**swsn-6 SWI/SNF nucleosome remodeling complex component in Caenorhabditis elegans**

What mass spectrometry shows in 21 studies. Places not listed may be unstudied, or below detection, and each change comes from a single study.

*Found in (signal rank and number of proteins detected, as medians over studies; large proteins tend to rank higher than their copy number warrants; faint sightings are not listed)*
• embryo | no. 770 of 1900 (1 study)
• whole animal | no. 1600 of 5000 (3 studies, 1500 to 1600)
• whole organism | no. 1500 of 4100 (6 studies, 1100 to 2100)
• dauer larva | no. 1600 of 3100 (1 study)
• gonad | no. 1600 of 2700 (1 study)
• whole body | no. 2200 of 5100 (5 studies, 1200 to 3100)
• larva | no. 1900 of 3300 (1 study)
• young adult | no. 2400 of 5200 (2 studies)

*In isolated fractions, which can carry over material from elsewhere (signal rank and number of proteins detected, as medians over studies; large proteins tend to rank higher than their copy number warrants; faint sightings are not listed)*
• whole-animal lysate, insoluble fraction | no. 610 of 2700 (1 study)
• whole-animal lysate, soluble fraction | no. 1100 of 4000 (1 study)

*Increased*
• day 6 vs day 0, wild type — insoluble protein aggregates from Caenorhabditis elegans — 2.4-fold (n=3)
• ufd-3 mutant vs wild type — whole Caenorhabditis elegans worms — 1.9-fold (n=3)
• 200 µg/mL silica nanoparticles vs water mock control — whole 4-day-old adult Caenorhabditis elegans EG1285 unc-47p::GFP GABAergic reporter worms — 1.7-fold (n=6)

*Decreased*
• added Sip1 vs no added chaperone — soluble fraction of lysate from non-synchronized hsp-17 deletion Caenorhabditis elegans heated at 37 °C — 1.6-fold (n=4)
• daf-2(e1370) vs wild type, both at day 15 of adulthood — whole adult C. elegans worms — 1.7-fold (n=4)

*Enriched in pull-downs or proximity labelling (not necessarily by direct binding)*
• GCN-1 pull-down vs N2 control — GFP-Trap pull-downs from Caenorhabditis elegans — 2.1-fold (n=3)
• Sip1 pull-down vs pre-immune serum control, at 20 °C — antiserum co-immunoprecipitations from lysate of mixed-stage Caenorhabditis elegans worms — 2.6-fold (n=3)
• Hsp16.2 pull-down vs pre-immune serum control, at 20 °C — antiserum co-immunoprecipitations from lysate of mixed-stage Caenorhabditis elegans worms — 3.7-fold (n=3)

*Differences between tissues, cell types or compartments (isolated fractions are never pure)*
• gonad vs intestine, tissue pooled from five worms — Caenorhabditis elegans — 5.3-fold higher (n=4)